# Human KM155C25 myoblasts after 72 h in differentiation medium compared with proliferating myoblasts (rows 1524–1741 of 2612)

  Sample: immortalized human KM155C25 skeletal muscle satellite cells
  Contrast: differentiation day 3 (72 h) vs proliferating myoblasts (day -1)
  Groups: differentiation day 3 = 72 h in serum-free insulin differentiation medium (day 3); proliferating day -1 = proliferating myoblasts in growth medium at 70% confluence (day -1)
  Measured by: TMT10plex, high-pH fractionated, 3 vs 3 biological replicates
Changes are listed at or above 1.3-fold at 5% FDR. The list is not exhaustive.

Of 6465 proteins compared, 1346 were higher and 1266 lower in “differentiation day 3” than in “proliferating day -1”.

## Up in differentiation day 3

| gene | protein id | factor | q |
| --- | --- | --- | --- |
| USO1 | O60763 | 1.5-fold | 0.0001 |
| MAN2A2 | P49641 | 1.5-fold | 0.02 |
| CYB5B | O43169 | 1.5-fold | 0.0001 |
| GET4 | Q7L5D6 | 1.5-fold | 0.0005 |
| UBXN2B | Q14CS0 | 1.5-fold | 0.0001 |
| GNG10 | P50151 | 1.5-fold | 0.0007 |
| ATP5F1A | P25705 | 1.5-fold | 0.0001 |
| FASN | P49327 | 1.5-fold | 0.0006 |
| DCAF5 | Q96JK2 | 1.5-fold | 0.004 |
| MRPL13 | Q9BYD1 | 1.5-fold | 0.001 |
| PGD | P52209 | 1.5-fold | 0.0001 |
| SART3 | Q15020 | 1.5-fold | 0.0001 |
| HIBADH | P31937 | 1.5-fold | 0.0002 |
| CDK5RAP2 | Q96SN8 | 1.5-fold | 0.0001 |
| RICTOR | Q6R327 | 1.5-fold | 0.0001 |
| TERF1 | P54274 | 1.5-fold | 0.0002 |
| TLN2 | Q9Y4G6 | 1.5-fold | 0.0001 |
| SAMHD1 | Q9Y3Z3 | 1.5-fold | 0.0002 |
| KCTD12 | Q96CX2 | 1.5-fold | 0.0002 |
| AKR1A1 | P14550 | 1.5-fold | 0.0001 |
| BCAT2 | O15382 | 1.5-fold | 0.0001 |
| GGT5 | P36269 | 1.5-fold | 9e-05 |
| GSTZ1 | O43708 | 1.5-fold | 0.0002 |
| RTCA | O00442 | 1.5-fold | 0.0001 |
| UQCRQ | O14949 | 1.5-fold | 0.0001 |
| HDGFL3 | Q9Y3E1 | 1.5-fold | 0.0001 |
| TRMT2A | Q8IZ69 | 1.5-fold | 0.0001 |
| MPP7 | Q5T2T1 | 1.5-fold | 0.0002 |
| ACVR1 | Q04771 | 1.5-fold | 0.0001 |
| TIMM23 | O14925 | 1.5-fold | 0.0003 |
| HSPA12A | O43301 | 1.5-fold | 0.0001 |
| BAG2 | O95816 | 1.5-fold | 0.0001 |
| DECR1 | Q16698 | 1.5-fold | 9e-05 |
| NPEPPS | P55786 | 1.5-fold | 0.0001 |
| OPA1 | O60313 | 1.5-fold | 0.0001 |
| TAP1 | Q03518 | 1.5-fold | 0.0002 |
| TAMM41 | Q96BW9 | 1.5-fold | 0.002 |
| TTC7B | Q86TV6 | 1.5-fold | 0.0001 |
| TP53BP1 | Q12888 | 1.5-fold | 0.0001 |
| FNBP1 | Q96RU3 | 1.5-fold | 0.0001 |
| ATP1B3 | P54709 | 1.5-fold | 0.0002 |
| IGF2R | P11717 | 1.4-fold | 0.0001 |
| DNAJC5 | Q9H3Z4 | 1.4-fold | 0.0001 |
| SPTY2D1 | Q68D10 | 1.4-fold | 0.002 |
| PDHA1 | P08559 | 1.4-fold | 0.0001 |
| MTMR12 | Q9C0I1 | 1.4-fold | 0.0002 |
| TBC1D24 | Q9ULP9 | 1.4-fold | 0.0001 |
| C8orf82 | Q6P1X6 | 1.4-fold | 0.004 |
| VPS13C | Q709C8 | 1.4-fold | 0.0001 |
| PPP3CA | Q08209 | 1.4-fold | 0.0001 |
| CCDC90B | Q9GZT6 | 1.4-fold | 0.0001 |
| NUBPL | Q8TB37 | 1.4-fold | 0.03 |
| HSD17B4 | P51659 | 1.4-fold | 0.0001 |
| ODR4 | Q5SWX8 | 1.4-fold | 0.0001 |
| EEF1D | P29692 | 1.4-fold | 0.0001 |
| LRRC47 | Q8N1G4 | 1.4-fold | 0.0001 |
| CAMK2G | Q13555 | 1.4-fold | 0.0002 |
| NFIC | P08651 | 1.4-fold | 0.0002 |
| CASKIN2 | Q8WXE0 | 1.4-fold | 0.0002 |
| HSPA5 | P11021 | 1.4-fold | 0.0002 |
| NDUFA5 | Q16718 | 1.4-fold | 0.0001 |
| NDUFA13 | Q9P0J0 | 1.4-fold | 0.0001 |
| MCUR1 | Q96AQ8 | 1.4-fold | 0.0001 |
| NDUFS4 | O43181 | 1.4-fold | 9e-05 |
| NDUFC1 | O43677 | 1.4-fold | 0.0001 |
| CPT2 | P23786 | 1.4-fold | 0.0001 |
| TMED3 | Q9Y3Q3 | 1.4-fold | 0.0001 |
| PPP6R2 | O75170 | 1.4-fold | 0.0001 |
| AGK | Q53H12 | 1.4-fold | 0.0001 |
| MAN2B1 | O00754 | 1.4-fold | 0.0001 |
| PCBP4 | P57723 | 1.4-fold | 0.0001 |
| CAPZA2 | P47755 | 1.4-fold | 0.0001 |
| NEURL4 | Q96JN8 | 1.4-fold | 0.0001 |
| BRF1 | Q92994 | 1.4-fold | 0.02 |
| RPS6KB1 | P23443 | 1.4-fold | 0.0004 |
| NDUFC2 | O95298 | 1.4-fold | 0.0001 |
| PEX14 | O75381 | 1.4-fold | 0.0001 |
| YBX3 | P16989 | 1.4-fold | 0.0001 |
| ATP5PB | P24539 | 1.4-fold | 0.0001 |
| NDUFS7 | O75251 | 1.4-fold | 0.0002 |
| ARHGEF2 | Q92974 | 1.4-fold | 0.0001 |
| NDUFS2 | O75306 | 1.4-fold | 0.0001 |
| CLTCL1 | P53675 | 1.4-fold | 0.0001 |
| FAM8A1 | Q9UBU6 | 1.4-fold | 0.0001 |
| BAG1 | Q99933 | 1.4-fold | 0.0001 |
| KLHDC10 | Q6PID8 | 1.4-fold | 0.002 |
| HSPA9 | P38646 | 1.4-fold | 0.0001 |
| DCXR | Q7Z4W1 | 1.4-fold | 0.0001 |
| PRDX2 | P32119 | 1.4-fold | 0.0001 |
| RMND1 | Q9NWS8 | 1.4-fold | 0.0009 |
| LDB1 | Q86U70 | 1.4-fold | 0.005 |
| ETFA | P13804 | 1.4-fold | 0.0001 |
| HSDL1 | Q3SXM5 | 1.4-fold | 0.0006 |
| ACOT13 | Q9NPJ3 | 1.4-fold | 0.0007 |
| SGSH | P51688 | 1.4-fold | 0.001 |
| KHDRBS3 | O75525 | 1.4-fold | 0.0001 |
| TMEM201 | Q5SNT2 | 1.4-fold | 0.0003 |
| CYC1 | P08574 | 1.4-fold | 0.0002 |
| PDHB | P11177 | 1.4-fold | 0.0001 |
| PGM1 | P36871 | 1.4-fold | 0.0001 |
| OCIAD1 | Q9NX40 | 1.4-fold | 0.0001 |
| DNTTIP1 | Q9H147 | 1.4-fold | 0.0001 |
| SIX4 | Q9UIU6 | 1.4-fold | 0.008 |
| PFDN6 | O15212 | 1.4-fold | 0.0001 |
| ZFAND6 | Q6FIF0 | 1.4-fold | 0.0001 |
| QNG1 | Q5T6V5 | 1.4-fold | 0.0001 |
| OLFML2B | Q68BL8 | 1.4-fold | 0.0003 |
| GFM2 | Q969S9 | 1.4-fold | 0.0004 |
| DNAJB11 | Q9UBS4 | 1.4-fold | 0.0001 |

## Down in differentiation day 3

| gene | accession | factor | q |
| --- | --- | --- | --- |
| MINPP1 | Q9UNW1 | 1.5-fold | 0.0002 |
| GNG11 | P61952 | 1.5-fold | 0.02 |
| TRIM32 | Q13049 | 1.5-fold | 0.0001 |
| CSE1L | P55060 | 1.5-fold | 0.0001 |
| IKBIP | Q70UQ0 | 1.5-fold | 0.0001 |
| PARP2 | Q9UGN5 | 1.5-fold | 0.0001 |
| UNC45A | Q9H3U1 | 1.5-fold | 0.0001 |
| CDK6 | Q00534 | 1.5-fold | 0.0001 |
| TMX2 | Q9Y320 | 1.5-fold | 0.0001 |
| RIC8A | Q9NPQ8 | 1.5-fold | 0.0009 |
| CLTA | P09496 | 1.5-fold | 0.0001 |
| C18orf32 | Q8TCD1 | 1.5-fold | 0.0003 |
| COL4A2 | P08572 | 1.5-fold | 0.0003 |
| MYO19 | Q96H55 | 1.5-fold | 0.0004 |
| PLOD1 | Q02809 | 1.4-fold | 0.0001 |
| CDC123 | O75794 | 1.4-fold | 0.0004 |
| CEP41 | Q9BYV8 | 1.4-fold | 0.0001 |
| SH3PXD2B | A1X283 | 1.4-fold | 0.0001 |
| RDX | P35241 | 1.4-fold | 0.0001 |
| TRIM56 | Q9BRZ2 | 1.4-fold | 0.0001 |
| EIF4EBP2 | Q13542 | 1.4-fold | 0.0003 |
| RAB13 | P51153 | 1.4-fold | 0.0003 |
| TRIM44 | Q96DX7 | 1.4-fold | 0.0001 |
| VASP | P50552 | 1.4-fold | 0.0005 |
| HPCAL1 | P37235 | 1.4-fold | 0.0001 |
| SLC25A5 | P05141 | 1.4-fold | 0.001 |
| AIDA | Q96BJ3 | 1.4-fold | 0.0001 |
| RAC1 | P63000 | 1.4-fold | 0.0001 |
| RPL26 | P61254 | 1.4-fold | 0.0002 |
| MORF4L1 | Q9UBU8 | 1.4-fold | 0.0003 |
| CAD | P27708 | 1.4-fold | 0.0001 |
| ACTR1A | P61163 | 1.4-fold | 0.0001 |
| NECAP2 | Q9NVZ3 | 1.4-fold | 0.0006 |
| ADISSP | Q9GZN8 | 1.4-fold | 0.003 |
| RBM3 | P98179 | 1.4-fold | 0.01 |
| SGTA | O43765 | 1.4-fold | 0.0004 |
| PSMA3 | P25788 | 1.4-fold | 0.0003 |
| ASPH | Q12797 | 1.4-fold | 0.0001 |
| PACSIN2 | Q9UNF0 | 1.4-fold | 0.0002 |
| VPS4B | O75351 | 1.4-fold | 0.0001 |
| TGFB2 | P61812 | 1.4-fold | 0.0001 |
| EPB41L2 | O43491 | 1.4-fold | 0.0001 |
| BTBD8 | Q5XKL5 | 1.4-fold | 0.0001 |
| MARCKS | P29966 | 1.4-fold | 0.0005 |
| NME1 | P15531 | 1.4-fold | 0.001 |
| RPS18 | P62269 | 1.4-fold | 0.0001 |
| PSMD4 | P55036 | 1.4-fold | 0.0001 |
| NUDT15 | Q9NV35 | 1.4-fold | 0.007 |
| RPS10 | P46783 | 1.4-fold | 0.0002 |
| C12orf57 | Q99622 | 1.4-fold | 0.0001 |
| EIF2AK4 | Q9P2K8 | 1.4-fold | 0.0001 |
| TBL2 | Q9Y4P3 | 1.4-fold | 0.0001 |
| KIF7 | Q2M1P5 | 1.4-fold | 0.0006 |
| SLC30A7 | Q8NEW0 | 1.4-fold | 0.01 |
| TXN | P10599 | 1.4-fold | 0.0001 |
| RBBP7 | Q16576 | 1.4-fold | 0.0003 |
| CSNK1D | P48730 | 1.4-fold | 0.0008 |
| GLOD4 | Q9HC38 | 1.4-fold | 0.0002 |
| ADAR | P55265 | 1.4-fold | 0.0003 |
| TM9SF3 | Q9HD45 | 1.4-fold | 0.0004 |
| KIAA1143 | Q96AT1 | 1.4-fold | 0.0003 |
| RASSF8 | Q8NHQ8 | 1.4-fold | 0.0002 |
| RNASEH2A | O75792 | 1.4-fold | 0.0001 |
| NUDCD1 | Q96RS6 | 1.4-fold | 0.0001 |
| CHSY1 | Q86X52 | 1.4-fold | 0.003 |
| CSPG4 | Q6UVK1 | 1.4-fold | 0.0001 |
| RASA2 | Q15283 | 1.4-fold | 0.008 |
| BARGIN | Q6ZT62 | 1.4-fold | 0.0003 |
| SLC25A30 | Q5SVS4 | 1.4-fold | 0.004 |
| MOB3A | Q96BX8 | 1.4-fold | 0.0003 |
| RPL34 | P49207 | 1.4-fold | 0.004 |
| SEC61B | P60468 | 1.4-fold | 0.0008 |
| STXBP4 | Q6ZWJ1 | 1.4-fold | 0.0001 |
| GTF2F1 | P35269 | 1.4-fold | 0.0001 |
| CEMIP2 | Q9UHN6 | 1.4-fold | 0.0003 |
| SMAD2 | Q15796 | 1.4-fold | 0.0009 |
| NRBF2 | Q96F24 | 1.4-fold | 0.0006 |
| SLC25A3 | Q00325 | 1.4-fold | 0.0001 |
| ARHGAP31 | Q2M1Z3 | 1.4-fold | 0.0004 |
| HMGB3 | O15347 | 1.4-fold | 0.0001 |
| MYO1E | Q12965 | 1.4-fold | 0.0001 |
| BMI1 | P35226 | 1.4-fold | 0.0001 |
| CNOT7 | Q9UIV1 | 1.4-fold | 0.0002 |
| PRKCA | P17252 | 1.4-fold | 0.0001 |
| BSG | P35613 | 1.4-fold | 0.0004 |
| DIMT1 | Q9UNQ2 | 1.4-fold | 0.0001 |
| TNFAIP8L3 | Q5GJ75 | 1.4-fold | 0.0003 |
| FRYL | O94915 | 1.4-fold | 0.0001 |
| PTPN1 | P18031 | 1.4-fold | 0.0001 |
| PLXNA2 | O75051 | 1.4-fold | 0.0005 |
| RPGR | Q92834 | 1.4-fold | 0.0004 |
| TTC4 | O95801 | 1.4-fold | 0.0002 |
| MTMR6 | Q9Y217 | 1.4-fold | 0.0001 |
| NT5C3A | Q9H0P0 | 1.4-fold | 0.0001 |
| DYNLL1 | P63167 | 1.4-fold | 0.0006 |
| NUTF2 | P61970 | 1.4-fold | 0.003 |
| PPIL2 | Q13356 | 1.4-fold | 0.003 |
| OSBPL9 | Q96SU4 | 1.4-fold | 0.0001 |
| FAT4 | Q6V0I7 | 1.4-fold | 0.02 |
| SSB | P05455 | 1.4-fold | 0.0002 |
| RPS8 | P62241 | 1.4-fold | 0.0001 |
| CAMK1 | Q14012 | 1.4-fold | 0.0003 |
| RPL10A | P62906 | 1.4-fold | 0.0002 |
| SET | Q01105 | 1.4-fold | 0.0001 |
| TMSB10 | P63313 | 1.4-fold | 0.002 |
| EML3 | Q32P44 | 1.4-fold | 0.0002 |
| RCHY1 | Q96PM5 | 1.4-fold | 0.0003 |
| NBN | O60934 | 1.4-fold | 0.0004 |
| WDR75 | Q8IWA0 | 1.4-fold | 0.0001 |